## Homo sapiens SHPK Sedoheptulokinase (entries 1 to 250 of 501)

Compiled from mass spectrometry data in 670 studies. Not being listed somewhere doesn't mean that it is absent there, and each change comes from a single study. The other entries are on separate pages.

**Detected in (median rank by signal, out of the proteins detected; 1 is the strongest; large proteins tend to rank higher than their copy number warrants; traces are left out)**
• CD8+ CAR-T cells | no. 160 of 6400 (1 study)
• jejunal enterocytes | no. 580 of 6200 (1 study)
• jejunal mucosa | no. 620 of 6400 (1 study)
• naive pluripotent stem cells | no. 530 of 4300 (1 study)
• jejunal enteroids | no. 720 of 6700 (1 study)
• trophectoderm-like cells | no. 1100 of 8600 (1 study)
• small intestine epithelium | no. 350 of 890 (1 study)
• IMR-90 cells | no. 1100 of 7500 (1 study)
• OV81.2 cells | no. 1200 of 7200 (1 study)
• kidney tubules | no. 1100 of 5000 (1 study)
• patient-derived tumoroids | no. 1300 of 6600 (1 study)
• pluripotent stem cells | no. 1200 of 5600 (1 study)
• hepatocytes | no. 980 of 3500 (7 studies, 870 to 1700)
• HUVEC-CS cells | no. 1300 of 5900 (1 study)
• H9 embryonic stem cells | no. 1200 of 4600 (1 study)
• MCF7-TR cells | no. 1000 of 3100 (1 study)
• epithelial cells | no. 1000 of 2900 (1 study)
• intestinal organoid monolayers (Homo sapiens with microbial community) | no. 1500 of 6300 (1 study)
• induced pluripotent stem cells | no. 1700 of 7500 (14 studies, middle half 1400 to 3000)
• hepatic progenitor cells | no. 1100 of 3400 (1 study)
• HepAD38 cells | no. 1300 of 4400 (1 study)
• HEK293 Flp-In cells | no. 1800 of 8400 (1 study)
• H441 cells | no. 1800 of 7700 (2 studies, 1600 to 2000)
• stratum corneum | no. 1200 of 3500 (1 study)
• iPSC-derived cardiomyocyte differentiation culture | no. 1400 of 4400 (1 study)
• HEL cells | no. 1500 of 5500 (1 study)
• medulloblastoma tumor | no. 1900 of 8300 (1 study)
• tonsil | no. 1500 of 5000 (1 study)
• kidney cortex | no. 1500 of 4600 (2 studies, 1400 to 1500)
• lentoid bodies | no. 2000 of 8700 (1 study)
• induced hepatocytes | no. 1700 of 5900 (1 study)
• kidney | no. 1400 of 3900 (5 studies, 1100 to 1700)
• dermal interstitial fluid | no. 780 of 1300 (1 study)
• LP-1 cells | no. 2000 of 8100 (1 study)
• blastocyst | no. 1700 of 5800 (1 study)
• VCaP cells | no. 1800 of 6300 (2 studies, 1500 to 2000)
• blood | no. 1300 of 3400 (1 study)
• choroid plexus organoids | no. 1800 of 6300 (1 study)
• Caco-2 cells | no. 1600 of 4900 (6 studies, 500 to 3300)
• liver | no. 1600 of 4800 (18 studies, middle half 1300 to 2000)
• prostate cancer organoids | no. 1900 of 7100 (1 study)
• 2102Ep cells | no. 1300 of 3200 (1 study)
• duodenum | no. 920 of 1500 (1 study)
• nasal secretions | no. 890 of 1400 (1 study)
• bladder cancer cell lines | no. 1700 of 4900 (1 study)
• microglia | no. 2000 of 7200 (1 study)
• LS180 cells | no. 2600 of 11000 (1 study)
• C3A cells | no. 1500 of 3400 (1 study)
• cerebral organoids | no. 2000 of 6800 (5 studies, 1200 to 2800)
• LS1034 cells | no. 2200 of 7900 (1 study)
• HEK293T cells (Homo sapiens with Severe acute respiratory syndrome coronavirus 2) | no. 1900 of 5200 (1 study)
• exocrine pancreas parenchyma | no. 2000 of 5900 (1 study)
• pancreas | no. 1700 of 4500 (5 studies, 1500 to 3200)
• dermis | no. 1300 of 2500 (2 studies, 1000 to 1600)
• skin organoid epidermis | no. 2200 of 7100 (1 study)
• enteroids | no. 2100 of 6300 (1 study)
• SW1463 cells | no. 2400 of 8600 (1 study)
• cortical organoids | no. 1800 of 4900 (3 studies, 1700 to 3400)
• brain organoids (Homo sapiens with Oropouche virus) | no. 1900 of 5200 (1 study)
• intestine | no. 1300 of 2600 (1 study)
• U-87 MG cells | no. 2200 of 7400 (3 studies, 1600 to 3400)
• medulloblastoma | no. 2300 of 7700 (2 studies, 1900 to 2700)
• SW620 cells | no. 2100 of 6500 (5 studies, 1700 to 3600)
• MNT-1 cells | no. 2000 of 5800 (2 studies, 1900 to 2200)
• HepG2 cells | no. 2100 of 6200 (19 studies, middle half 1800 to 2500)
• prostate tumor orthograft (Homo sapiens with Mus musculus) | no. 1500 of 3000 (1 study)
• pluripotent stem cell-derived neurons | no. 1700 of 4100 (1 study)
• NCI-H1975 cells | no. 2000 of 5500 (2 studies, 1600 to 2400)
• HT-29 cells | no. 2500 of 8300 (4 studies, 1800 to 4600)
• iPSC-derived macrophages | no. 2000 of 5300 (3 studies, 1900 to 3300)
• pancreatic cancer cells | no. 2300 of 7000 (2 studies, 2000 to 2600)
• HAP1 cells | no. 2300 of 7000 (8 studies, middle half 2200 to 2600)
• pancreatic stroma | no. 1200 of 2000 (1 study)
• SiHa cells (Homo sapiens with Human papillomavirus type 16) | no. 1700 of 3900 (1 study)
• organotypic epidermis | no. 2300 of 6700 (1 study)
• A1847 cells | no. 1800 of 4400 (1 study)
• SW480 cells | no. 2400 of 7400 (6 studies, 1800 to 4000)
• synovial membrane | no. 2400 of 7000 (1 study)
• cultured cancer cells | no. 2600 of 8300 (1 study)
• induced neurons | no. 2500 of 7600 (3 studies, 2500 to 3700)
• lymphoma cell lines | no. 2800 of 9100 (1 study)
• NCI-H292 cells | no. 2200 of 6000 (1 study)
• embryonic stem cells | no. 2500 of 7200 (5 studies, 1800 to 5600)
• monocyte-derived macrophages | no. 2300 of 5700 (4 studies, 1300 to 3800)
• MDA-MB-435 cells | no. 1300 of 2000 (1 study)
• pancreatic β-like cell spheroids | no. 1500 of 2400 (1 study)
• exocrine pancreas | no. 2300 of 5800 (2 studies, 2100 to 2500)
• tear fluid | no. 1600 of 2900 (2 studies, 1300 to 1900)
• hepatocyte spheroids | no. 1700 of 3200 (3 studies, 1300 to 2100)
• adrenal gland | no. 2500 of 6900 (2 studies, 2400 to 2600)
• frontal cortex | no. 2200 of 5500 (2 studies, 2100 to 2400)
• 1321N1 cells | no. 3100 of 11000 (1 study)
• T24 cells | no. 1700 of 3000 (3 studies, 1300 to 3100)
• lung adenocarcinoma cells | no. 2600 of 7100 (2 studies, 2200 to 2900)
• iPSC-derived retinal pigment epithelium | no. 2700 of 7600 (1 study)
• LX-2 cells | no. 2600 of 7300 (2 studies, 2600 to 2700)
• entorhinal cortex | no. 2100 of 4800 (1 study)
• UPMM2 cells | no. 1700 of 3000 (1 study)
• glioblastoma | no. 2500 of 6400 (3 studies, 2200 to 4500)
• articular chondrocytes | no. 2600 of 7200 (1 study)
• HCCLM3 cells | no. 2400 of 5800 (1 study)
• K562 cells | no. 2400 of 6100 (16 studies, middle half 2100 to 3100)
• OECM-1 cells | no. 2500 of 6700 (1 study)
• iPS cells | no. 2100 of 4300 (3 studies, 1900 to 2400)
• Merkel cell carcinoma xenograft tumor (Homo sapiens with Mus musculus) | no. 3200 of 11000 (1 study)
• pancreatic duct-like organoids | no. 2300 of 5200 (2 studies, 1900 to 2600)
• platelets | no. 1900 of 3800 (2 studies, 1400 to 2500)
• ChiPS4 cells | no. 2000 of 3900 (1 study)
• SW48 cells | no. 1800 of 3400 (1 study)
• Caco-2 cells (Homo sapiens with Severe acute respiratory syndrome coronavirus 2) | no. 2300 of 5200 (3 studies, 1500 to 3200)
• brainstem organoids | no. 1800 of 3000 (1 study)
• MCF-7 cells | no. 2500 of 6100 (18 studies, middle half 2200 to 3100)
• CD8+ T cells | no. 1700 of 2900 (1 study)
• adipocytes | no. 1800 of 3000 (1 study)
• skin tumor | no. 2600 of 6500 (1 study)
• HCT116 cells | no. 2400 of 5400 (24 studies, middle half 2000 to 2800)
• HMEC-1 cells | no. 1900 of 3300 (1 study)
• BLM cells | no. 2900 of 7700 (1 study)
• retinal pigment epithelium | no. 2800 of 7100 (1 study)
• HEK293 cells | no. 2700 of 7000 (34 studies, middle half 2600 to 3200)
• AsPC-1 cells | no. 2400 of 5300 (2 studies, 1600 to 3300)
• NCI-H2030 cells | no. 2500 of 5600 (2 studies, 2300 to 2700)
• melanoma tumor | no. 1700 of 2700 (1 study)
• breast tumor | no. 2500 of 5800 (2 studies, 2000 to 3100)
• HepaRG cells | no. 1600 of 2400 (1 study)
• Calu-3 cells | no. 2900 of 7400 (2 studies, 1800 to 3900)
• brain microvascular endothelial cells | no. 2300 of 4900 (5 studies, 2200 to 4800)
• K029A cells | no. 2700 of 6600 (1 study)
• iPSC-derived midbrain progenitor cells | no. 2700 of 6700 (1 study)
• Calu-3 cells (Homo sapiens with Severe acute respiratory syndrome coronavirus 2) | no. 2900 of 7500 (2 studies, 2000 to 3800)
• Ramos cells | no. 2700 of 6600 (3 studies, 2400 to 3000)
• HFFF2 cells (Homo sapiens with Human betaherpesvirus 5) | no. 2800 of 6800 (1 study)
• AC16 cells | no. 2700 of 6500 (2 studies, 2600 to 2800)
• kidney tubulointerstitium | no. 2800 of 6800 (1 study)
• bone marrow plasma cells | no. 2400 of 4900 (2 studies, 1900 to 2900)
• LGG275 astrocytoma cells | no. 2500 of 5300 (1 study)
• PC-3 cells | no. 2900 of 7200 (6 studies, 2100 to 4500)
• HUVEC | no. 2900 of 7500 (4 studies, 2400 to 4000)
• H1299 cells | no. 3000 of 7500 (2 studies, 1900 to 4000)
• perirhinal cortex | no. 2400 of 4900 (1 study)
• melanoma | no. 2900 of 7300 (3 studies, 2500 to 3800)
• kidney organoids | no. 2100 of 3800 (2 studies, 1700 to 2600)
• coronary artery endothelial cells | no. 1900 of 3100 (1 study)
• QBI-293 cells | no. 2900 of 7000 (1 study)
• granulosa cells | no. 2300 of 4600 (2 studies, 2300 to 2400)
• Jurkat cells | no. 2900 of 7100 (10 studies, middle half 2900 to 3200)
• MM.1S cells | no. 2900 of 6800 (5 studies, 2100 to 4300)
• iPSC-derived podocytes | no. 2000 of 3400 (1 study)
• cerebellum | no. 2100 of 3600 (2 studies, 1900 to 2300)
• HEK293T cells | no. 2600 of 5500 (34 studies, middle half 2200 to 3200)
• liver sinusoidal endothelial cells | no. 2900 of 6800 (1 study)
• HMC3 cells | no. 3100 of 8100 (2 studies, 2700 to 3500)
• neutrophils | no. 2500 of 5000 (1 study)
• intestinal epithelial cell monolayers | no. 2600 of 5500 (1 study)
• prostate cancer cells | no. 3500 of 9600 (1 study)
• iPSC-derived cardiomyocytes | no. 3300 of 8800 (2 studies, 2800 to 3800)
• OE19 cells | no. 2000 of 3200 (1 study)
• neural stem cells | no. 3200 of 8400 (2 studies, 2900 to 3600)
• GP2d cells | no. 2800 of 6200 (1 study)
• OVCAR-8 cells | no. 2800 of 6000 (1 study)
• EA.hy926 cells | no. 3100 of 7900 (2 studies, 3000 to 3300)
• HT-1080 cells | no. 2500 of 5000 (3 studies, 1800 to 3600)
• brain | no. 2500 of 4900 (4 studies, 2100 to 3200)
• embryoid bodies | no. 3000 of 7200 (1 study)
• brainstem | no. 2300 of 4000 (1 study)
• RKO cells | no. 2600 of 5200 (3 studies, 2400 to 3700)
• LS174T cells | no. 2800 of 6000 (1 study)
• naive T cells | no. 2600 of 5400 (1 study)
• JeKo-1 cells | no. 2700 of 5500 (1 study)
• KM12C cells | no. 3000 of 6800 (1 study)
• VL-17A cells | no. 2800 of 6100 (1 study)
• hepatocyte-like cells | no. 2100 of 3300 (1 study)
• Hep3B2.1-7 cells | no. 2900 of 6600 (1 study)
• T47D cells | no. 2800 of 5900 (3 studies, 2000 to 4300)
• head and neck squamous cell carcinoma tumor | no. 3500 of 9200 (1 study)
• aortic smooth muscle cells | no. 2600 of 5300 (1 study)
• liver metastasis | no. 3000 of 7000 (1 study)
• CD34+ hematopoietic stem/progenitor cells | no. 3000 of 7000 (1 study)
• renal proximal tubular epithelial cells (Homo sapiens with BK polyomavirus) | no. 3200 of 7500 (1 study)
• endothelial colony forming cells | no. 3300 of 8300 (1 study)
• N/TERT keratinocytes | no. 2500 of 4700 (1 study)
• iPSC-derived cortical neurons | no. 2700 of 5500 (2 studies, 2700 to 2800)
• brown adipocytes | no. 2000 of 3100 (1 study)
• thoracic aorta | no. 3000 of 6800 (1 study)
• DLD-1 cells | no. 3000 of 6800 (4 studies, 2400 to 3600)
• RCC4 cells | no. 2900 of 6300 (1 study)
• CA1 region of hippocampus | no. 2700 of 5300 (1 study)
• skin-derived mast cells | no. 2400 of 4100 (1 study)
• myotubes | no. 2600 of 4800 (1 study)
• A-498 cells | no. 3200 of 7400 (1 study)
• olfactory bulb | no. 2100 of 3300 (1 study)
• lung tumor | no. 2800 of 5700 (2 studies, 2700 to 2900)
• BT-474 cells | no. 3300 of 8000 (2 studies, 3100 to 3600)
• renal proximal tubular epithelial cells | no. 3200 of 7500 (1 study)
• skin fibroblasts | no. 2600 of 4900 (4 studies, 1300 to 3800)
• high-grade glioma | no. 2500 of 4600 (1 study)
• LNCaP cells | no. 3000 of 6400 (4 studies, 2700 to 3900)
• IGROV1 cells | no. 2700 of 5200 (1 study)
• memory T cells | no. 2800 of 5500 (1 study)
• adipose tissue mast cells | no. 2000 of 3000 (1 study)
• mesenchymal stem cells | no. 3200 of 7500 (1 study)
• LUHMES cells | no. 2600 of 4700 (2 studies, 2100 to 3000)
• LOUCY cells | no. 2300 of 3600 (1 study)
• iPSC-derived astrocytes | no. 3100 of 6800 (4 studies, 1800 to 4800)
• H460 cells | no. 3100 of 6500 (1 study)
• dermal fibroblasts | no. 3200 of 7100 (2 studies, 2700 to 3700)
• OCI-AML3 cells | no. 2700 of 5200 (2 studies, 2200 to 3200)
• internal thoracic artery endothelial cells | no. 2100 of 3000 (1 study)
• A2780 cells | no. 3200 of 7300 (3 studies, 2400 to 3300)
• endothelial cells | no. 2500 of 4300 (1 study)
• SNU-387 cells | no. 3000 of 6300 (2 studies, 2900 to 3200)
• iPSC-derived neurons | no. 3100 of 6800 (4 studies, 2500 to 4400)
• keratinocytes | no. 2400 of 4100 (4 studies, 2200 to 3200)
• stem cell-derived cerebral organoids | no. 2900 of 5600 (1 study)
• cultured breast cell line | no. 3200 of 6900 (1 study)
• SW480 and SW620 cells | no. 2300 of 3700 (1 study)
• metastatic pancreatic ductal adenocarcinoma tumor | no. 3200 of 7000 (1 study)
• parietal cortex | no. 2400 of 3700 (1 study)
• UM-UC-3 cells | no. 2800 of 5200 (1 study)
• sperm | no. 3200 of 6800 (2 studies, 2300 to 4100)
• cancer cell lines | no. 3300 of 6900 (2 studies, 2400 to 4100)
• A549-ACE2 cells (Homo sapiens with Severe acute respiratory syndrome coronavirus 2) | no. 2900 of 5400 (2 studies, 2800 to 3000)
• esophagus | no. 3000 of 6000 (1 study)
• oral squamous cell carcinoma | no. 2600 of 4600 (1 study)
• ovarian tumor | no. 3400 of 7300 (3 studies, 3400 to 4700)
• SUM159PT cells | no. 2900 of 5500 (3 studies, 2800 to 3800)
• iPSC-derived myoblasts | no. 3000 of 5700 (1 study)
• colon goblet cells | no. 3200 of 6800 (1 study)
• colorectal cancer organoids | no. 3100 of 6300 (2 studies, 2800 to 3400)
• PeTa cells | no. 2400 of 3700 (1 study)
• white matter | no. 2400 of 3600 (1 study)
• GAMG cells | no. 3400 of 7400 (1 study)
• PSN1 cells | no. 3700 of 8900 (1 study)
• colon | no. 2700 of 4500 (2 studies, 2500 to 2800)
• hippocampus | no. 2700 of 4700 (2 studies, 2700 to 2800)
• iPSC-derived cardiac cells | no. 3300 of 6800 (1 study)
• MOLM-13 cells | no. 3500 of 7600 (2 studies, 3300 to 3600)
• dentate gyrus | no. 2800 of 4900 (1 study)
• A549-ACE2 cells (Homo sapiens with Severe acute respiratory syndrome-related coronavirus) | no. 3000 of 5700 (1 study)
• ovarian clear cell carcinoma cells | no. 3100 of 6100 (1 study)
• cerebral cortex | no. 2900 of 5500 (3 studies, 2300 to 3000)
• trophoblast stem cells | no. 2900 of 5200 (2 studies, 2600 to 3100)
• MIA PaCa-2 cells | no. 3100 of 6100 (7 studies, 1800 to 4200)
• A549-ACE2 cells | no. 2900 of 5400 (2 studies, 2800 to 3100)
• pancreatic neuroendocrine neoplasm | no. 3300 of 7000 (1 study)
• MKL-1 cells (Homo sapiens with Merkel cell polyomavirus) | no. 2500 of 3900 (1 study)
• Flp-In 293 cells | no. 3500 of 7700 (1 study)
• T-REx-293 cells | no. 3400 of 7100 (2 studies, 2900 to 3800)
• A673 cells | no. 3100 of 5900 (2 studies, 3000 to 3200)
• lung | no. 2700 of 4600 (4 studies, 2000 to 4300)